V5H1L6 (Putative catalytic domain of chitin deacetylase-like protein), Ixodes ricinus

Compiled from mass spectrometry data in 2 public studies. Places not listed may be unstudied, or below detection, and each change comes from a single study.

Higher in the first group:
- two days of feeding vs unfed, in midgut of Ixodes ricinus nymphs: quantified only in 2 days fed (n=3)
- 1 day of feeding vs unfed, in midgut of adult female Ixodes ricinus ticks: quantified only in 1 day fed (n=3)
- 3 days of feeding vs unfed, in midgut of adult female Ixodes ricinus ticks: quantified only in 3 days fed (n=3)
- 5 days of feeding vs unfed, in midgut of adult female Ixodes ricinus ticks: quantified only in 5 days fed (n=3)